Proteins co-purifying with HA-tagged atlastin-3 in uninfected human A549 cells

Atlastin-3 (ATL3) is a membrane-bound GTPase of the endoplasmic reticulum that fuses ER tubules into a connected network; mutations in atlastins cause hereditary neuropathies. Here HA-tagged ATL3 was stably expressed in A549 lung carcinoma cells, pulled down with anti-HA beads from detergent lysates of mock-infected cells, and compared with pull-downs from cells expressing the HA tag alone.

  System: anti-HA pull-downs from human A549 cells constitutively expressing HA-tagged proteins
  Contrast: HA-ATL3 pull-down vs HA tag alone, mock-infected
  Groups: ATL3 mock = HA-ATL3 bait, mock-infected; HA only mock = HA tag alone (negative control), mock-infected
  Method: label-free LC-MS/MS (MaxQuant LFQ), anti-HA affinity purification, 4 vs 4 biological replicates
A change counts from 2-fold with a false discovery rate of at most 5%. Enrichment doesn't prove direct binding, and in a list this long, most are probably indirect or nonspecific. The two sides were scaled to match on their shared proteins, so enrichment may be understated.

Of 718 proteins compared, 142 were enriched.

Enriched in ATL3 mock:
ATL3 (Atlastin-3): 970000-fold, 4/4 agree, q=1e-08; TECR (Very-long-chain enoyl-CoA reductase): 170-fold, 4/4 agree, q=5e-06; ATL2 (Atlastin-2): 100-fold, 4/4 agree, q=0.0001; AIFM1 (Apoptosis-inducing factor 1, mitochondrial): 79-fold, 4/4 agree, q=3e-07; SLC25A11 (Mitochondrial 2-oxoglutarate/malate carrier protein): 59-fold, 4/4 agree, q=3e-07; ATP2A2 (Sarcoplasmic/endoplasmic reticulum calcium ATPase 2): 56-fold, 4/4 agree, q=6e-06; RTN4 (Reticulon-4): 45-fold, 4/4 agree, q=0.0009; SCD (Stearoyl-CoA desaturase): 38-fold, 4/4 agree, q=0.0002.
PTRH2 (Peptidyl-tRNA hydrolase 2, mitochondrial): 34-fold, 4/4 agree, q=3e-05; SLC3A2 (Amino acid transporter heavy chain SLC3A2): 33-fold, 4/4 agree, q=0.0002; FADS2 (Acyl-CoA 6-desaturase): 30-fold, 4/4 agree, q=3e-05; SLC7A5 (Large neutral amino acids transporter small subunit 1): 29-fold, 4/4 agree, q=2e-05; NDUFA4 (Cytochrome c oxidase subunit NDUFA4): 24-fold, 4/4 agree, q=0.0007; SLC25A13 (Electrogenic aspartate/glutamate antiporter SLC25A13, mitochondrial): 23-fold, 4/4 agree, q=5e-06; PRKDC (DNA-dependent protein kinase catalytic subunit): 17-fold, 4/4 agree, q=3e-07; SLC25A6 (ADP/ATP translocase 3): 17-fold, 4/4 agree, q=2e-05.
TMEM33 (Transmembrane protein 33): 17-fold, 4/4 agree, q=0.004; SURF4 (Surfeit locus protein 4): 16-fold, 4/4 agree, q=1e-05; RHOF (Rho-related GTP-binding protein RhoF): 15-fold, 2/2 agree, q=0.001; S100A6 (Protein S100-A6): 14-fold, 4/4 agree, q=5e-06; SLC25A3 (Solute carrier family 25 member 3): 13-fold, 4/4 agree, q=4e-07; SEC61B (Protein transport protein Sec61 subunit beta): 13-fold, 4/4 agree, q=0.0001; CHP1 (Calcineurin B homologous protein 1): 13-fold, 4/4 agree, q=0.0003; ERGIC1 (Endoplasmic reticulum-Golgi intermediate compartment protein 1): 12-fold, 4/4 agree, q=0.0005.
RPN1 (Dolichyl-diphosphooligosaccharide--protein glycosyltransferase subunit 1): 12-fold, 4/4 agree, q=0.0004; HACD3 (Very-long-chain (3R)-3-hydroxyacyl-CoA dehydratase 3): 11-fold, 4/4 agree, q=0.0008; SLC25A10 (Mitochondrial dicarboxylate carrier): 11-fold, 4/4 agree, q=7e-05; ITGAV (Integrin alpha-V): 10-fold, 4/4 agree, q=5e-06; AUP1 (Lipid droplet-regulating VLDL assembly factor AUP1): 9.9-fold, 4/4 agree, q=0.0002; ASPH (Aspartyl/asparaginyl beta-hydroxylase): 9.6-fold, 4/4 agree, q=0.0007; MRPL50 (Large ribosomal subunit protein mL50): 9.5-fold, 4/4 agree, q=9e-06; SLC25A1 (Tricarboxylate transport protein, mitochondrial): 9.2-fold, 4/4 agree, q=0.0003.
TM9SF3 (Transmembrane 9 superfamily member 3): 9-fold, 4/4 agree, q=0.001; EGFR (Epidermal growth factor receptor): 8.2-fold, 4/4 agree, q=0.003; TIMM50 (Mitochondrial import inner membrane translocase subunit TIM50): 8-fold, 4/4 agree, q=3e-05; PHB2 (Prohibitin-2): 7-fold, 4/4 agree, q=0.0003; TIMM23/TIMM23B (Mitochondrial import inner membrane translocase subunit Tim23): 6.8-fold, 4/4 agree, q=0.01; SSR4 (Translocon-associated protein subunit delta): 6.7-fold, 4/4 agree, q=0.009; RAB10/RAB1A/RAB1B/… (Ras-related protein Rab-10): 6-fold, 4/4 agree, q=0.0002; ABCC1 (Multidrug resistance-associated protein 1): 5.7-fold, 4/4 agree, q=0.0002.
CANX (Calnexin): 5.5-fold, 4/4 agree, q=0.01; DDOST (Dolichyl-diphosphooligosaccharide--protein glycosyltransferase 48 kDa subunit): 5.5-fold, 4/4 agree, q=0.01; HSD17B12 (Very-long-chain 3-oxoacyl-CoA reductase): 5.4-fold, 4/4 agree, q=3e-05; SQOR (Sulfide:quinone oxidoreductase, mitochondrial): 5.3-fold, 4/4 agree, q=5e-06; GCN1 (Stalled ribosome sensor GCN1): 5.2-fold, 4/4 agree, q=0.0006; MRPL4 (Large ribosomal subunit protein uL4m): 4.7-fold, 4/4 agree, q=0.002; SLC25A5 (ADP/ATP translocase 2): 4.6-fold, 4/4 agree, q=5e-06; MRPL20 (Large ribosomal subunit protein bL20m): 4.3-fold, 4/4 agree, q=0.006.
TIMMDC1 (Complex I assembly factor TIMMDC1, mitochondrial): 4.3-fold, 4/4 agree, q=0.002; ACTR2 (Actin-related protein 2): 4.2-fold, 4/4 agree, q=0.001; MRPL15 (Large ribosomal subunit protein uL15m): 4-fold, 4/4 agree, q=0.0005; PHB1 (Prohibitin 1): 3.9-fold, 4/4 agree, q=0.0002; HSPA2 (Heat shock-related 70 kDa protein 2): 3.9-fold, 4/4 agree, q=0.0003; CPT1A (Carnitine O-palmitoyltransferase 1, liver isoform): 3.9-fold, 4/4 agree, q=0.007; LMO7 (LIM domain only protein 7): 3.9-fold, 4/4 agree, q=0.03; XPO1 (Exportin-1): 3.8-fold, 4/4 agree, q=4e-05.
MRPL44 (Large ribosomal subunit protein mL44): 3.7-fold, 4/4 agree, q=0.005; GNB1 (Guanine nucleotide-binding protein G(I)/G(S)/G(T) subunit beta-1): 3.7-fold, 4/4 agree, q=0.005; ATP5MF (ATP synthase F(0) complex subunit f, mitochondrial): 3.6-fold, 4/4 agree, q=0.05; NUP210 (Nuclear pore membrane glycoprotein 210): 3.5-fold, 4/4 agree, q=0.0009; CKAP4 (Cytoskeleton-associated protein 4): 3.5-fold, 4/4 agree, q=0.006; MYBBP1A (Myb-binding protein 1A): 3.4-fold, 4/4 agree, q=0.0002; RPLP1 (Large ribosomal subunit protein P1): 3.3-fold, 4/4 agree, q=0.0004; B4DLN1 (Mitochondrial dicarboxylate carrier): 3.1-fold, 4/4 agree, q=0.001.
RPS25 (Small ribosomal subunit protein eS25): 3.1-fold, 4/4 agree, q=0.0001; ATP5F1C (ATP synthase F(1) complex subunit gamma, mitochondrial): 3-fold, 4/4 agree, q=0.0002; ATP5F1A (ATP synthase F(1) complex subunit alpha, mitochondrial): 2.9-fold, 4/4 agree, q=0.0004; UGDH (UDP-glucose 6-dehydrogenase): 2.9-fold, 4/4 agree, q=0.0005; RPL30 (Large ribosomal subunit protein eL30): 2.8-fold, 4/4 agree, q=2e-05; EIF3A (Eukaryotic translation initiation factor 3 subunit A): 2.8-fold, 3/3 agree, q=0.003; RUVBL2 (RuvB-like 2): 2.7-fold, 4/4 agree, q=0.02; RPLP2 (Large ribosomal subunit protein P2): 2.7-fold, 4/4 agree, q=1e-05.
TUBA1B (Tubulin alpha-1B chain): 2.7-fold, 4/4 agree, q=2e-05; IMMT (MICOS complex subunit MIC60): 2.7-fold, 4/4 agree, q=0.02; HSPA1A/HSPA1B (Heat shock 70 kDa protein 1A): 2.6-fold, 4/4 agree, q=5e-06; MRPS7 (Small ribosomal subunit protein uS7m): 2.6-fold, 4/4 agree, q=0.03; TNPO1 (Transportin-1): 2.5-fold, 4/4 agree, q=0.006; MRPS35 (Small ribosomal subunit protein mS35): 2.5-fold, 4/4 agree, q=0.006; GART (Trifunctional purine biosynthetic protein adenosine-3): 2.4-fold, 4/4 agree, q=0.02; RPL9 (Large ribosomal subunit protein uL6): 2.4-fold, 4/4 agree, q=0.0002.
NAP1L1 (Nucleosome assembly protein 1-like 1): 2.3-fold, 4/4 agree, q=0.001; MRPS18B (Small ribosomal subunit protein mS40): 2.3-fold, 4/4 agree, q=0.03; PSMD6 (26S proteasome non-ATPase regulatory subunit 6): 2.3-fold, 4/4 agree, q=0.004; RPS27 (Small ribosomal subunit protein eS27): 2.2-fold, 4/4 agree, q=2e-05; RTN4RL2 (Reticulon-4 receptor-like 2): 2.2-fold, 4/4 agree, q=0.004; RBMS1/RBMS3 (RNA-binding motif, single-stranded-interacting protein 1): 2.2-fold, 4/4 agree, q=0.001; RPS24 (Small ribosomal subunit protein eS24): 2.2-fold, 4/4 agree, q=0.0002; RUVBL1 (RuvB-like 1): 2.2-fold, 4/4 agree, q=0.002.
PPP2R1A/PPP2R1B (Serine/threonine-protein phosphatase 2A 65 kDa regulatory subunit A alpha isoform): 2.2-fold, 4/4 agree, q=0.01; KPNB1 (Importin subunit beta-1): 2.1-fold, 4/4 agree, q=0.002; SNRPE (Small nuclear ribonucleoprotein E): 2.1-fold, 4/4 agree, q=0.008; PTCD3 (Small ribosomal subunit protein mS39): 2.1-fold, 4/4 agree, q=0.01; RPL35 (Large ribosomal subunit protein uL29): 2.1-fold, 4/4 agree, q=0.0002; STAU1 (Double-stranded RNA-binding protein Staufen homolog 1): 2.1-fold, 4/4 agree, q=0.002; DAP3 (Small ribosomal subunit protein mS29): 2-fold, 4/4 agree, q=0.02.

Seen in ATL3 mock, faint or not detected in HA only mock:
PTGS2 (Prostaglandin G/H synthase 2): 4/4 replicates; GPD2 (Glycerol-3-phosphate dehydrogenase, mitochondrial): 4/4 replicates; OS9 (Protein OS-9): 4/4 replicates; NCEH1 (Neutral cholesterol ester hydrolase 1): 4/4 replicates; IL1RAP (Interleukin-1 receptor accessory protein): 4/4 replicates; ALG2 (Alpha-1,3/1,6-mannosyltransferase ALG2): 4/4 replicates; OASL (2'-5'-oligoadenylate synthase-like protein): 4/4 replicates; TMCO1 (Calcium load-activated calcium channel): 4/4 replicates; VDAC2 (Non-selective voltage-gated ion channel VDAC2): 4/4 replicates; S100A4 (Protein S100-A4): 4/4 replicates; SLC2A1 (Solute carrier family 2, facilitated glucose transporter member 1): 4/4 replicates; FAR1 (Fatty acyl-CoA reductase 1): 4/4 replicates; ALDH3B1/ALDH3B2 (Aldehyde dehydrogenase family 3 member B1): 4/4 replicates; RTN3 (Reticulon-3): 4/4 replicates; POLR2C (DNA-directed RNA polymerase II subunit RPB3): 4/4 replicates; AHSA1 (Activator of 90 kDa heat shock protein ATPase homolog 1): 4/4 replicates; TUBB6 (Tubulin beta-6 chain): 4/4 replicates; ALG1/ALG1L2 (Chitobiosyldiphosphodolichol beta-mannosyltransferase): 4/4 replicates; PGRMC2 (Membrane-associated progesterone receptor component 2): 4/4 replicates; MBOAT7 (Membrane-bound acylglycerophosphatidylinositol O-acyltransferase MBOAT7): 4/4 replicates; SLC16A1 (Monocarboxylate transporter 1): 4/4 replicates; LPGAT1 (Acyl-CoA:lysophosphatidylglycerol acyltransferase 1): 4/4 replicates; LGMN (Legumain): 4/4 replicates; EFTUD2 (116 kDa U5 small nuclear ribonucleoprotein component): 4/4 replicates; SREK1 (Splicing regulatory glutamine/lysine-rich protein 1): 4/4 replicates; HM13 (Signal peptide peptidase): 4/4 replicates; CYBA (Cytochrome b-245 light chain): 4/4 replicates; GPX8 (Probable glutathione peroxidase 8): 4/4 replicates; VDAC3 (Non-selective voltage-gated ion channel VDAC3): 4/4 replicates.
SLC22A3 (Solute carrier family 22 member 3): 4/4 replicates; CD44 (CD44 antigen): 4/4 replicates; CYP24A1 (1,25-dihydroxyvitamin D(3) 24-hydroxylase, mitochondrial): 4/4 replicates; CLPTM1L (Lipid scramblase CLPTM1L): 4/4 replicates; STT3A (Dolichyl-diphosphooligosaccharide--protein glycosyltransferase subunit STT3A): 4/4 replicates; MCU (Calcium uniporter protein, mitochondrial): 4/4 replicates; TM9SF2 (Transmembrane 9 superfamily member 2): 4/4 replicates; PSMC3 (26S proteasome regulatory subunit 6A): 4/4 replicates; RPN2 (Dolichyl-diphosphooligosaccharide--protein glycosyltransferase subunit 2): 4/4 replicates; DERL1 (Derlin-1): 4/4 replicates; SCAMP3 (Secretory carrier-associated membrane protein 3): 4/4 replicates; NPTN (Neuroplastin): 4/4 replicates; ERLIN1 (Erlin-1): 4/4 replicates; COMT (Catechol O-methyltransferase): 4/4 replicates; TNFAIP2 (Tumor necrosis factor alpha-induced protein 2): 4/4 replicates; HADHA (Trifunctional enzyme subunit alpha, mitochondrial): 4/4 replicates; H1-5 (Histone H1.5): 4/4 replicates; GNPTAB (N-acetylglucosamine-1-phosphotransferase subunits alpha/beta): 4/4 replicates.

Many co-purifying proteins are ER membrane residents, including the paralogue ATL2, reticulon-4, SERCA2 (ATP2A2), SEC61B and enzymes of fatty-acid elongation and desaturation (TECR, HACD3, SCD, FADS2). Inner mitochondrial membrane carriers of the SLC25 family and AIFM1 also co-purify, which may reflect ER-mitochondria contact sites or membrane proteins solubilised together in detergent. Some nuclear and ribosomal proteins such as PRKDC are common background in affinity purifications and should be read cautiously.